== Leishmania mexicana Putative mitochondrial phosphate transporter (LMXM_34_4430) ==

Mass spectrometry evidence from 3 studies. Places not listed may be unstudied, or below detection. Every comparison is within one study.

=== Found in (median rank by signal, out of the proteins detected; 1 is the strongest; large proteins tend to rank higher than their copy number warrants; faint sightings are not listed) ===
* cultured cells — #90 of 500 (1 study)

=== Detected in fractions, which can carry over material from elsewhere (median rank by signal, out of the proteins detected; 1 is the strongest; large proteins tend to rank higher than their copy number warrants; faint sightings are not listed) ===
* metacyclic promastigotes, flagella (Leishmania amazonensis with Leishmania mexicana with Leishmania infantum) — #570 of 9100 (1 study)

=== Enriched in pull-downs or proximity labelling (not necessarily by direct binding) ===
* live Leishmania mexicana promastigotes, streptavidin pull-down after click-chemistry labelling; probe 2 pull-down vs DMSO no-probe control: 2x (n=2)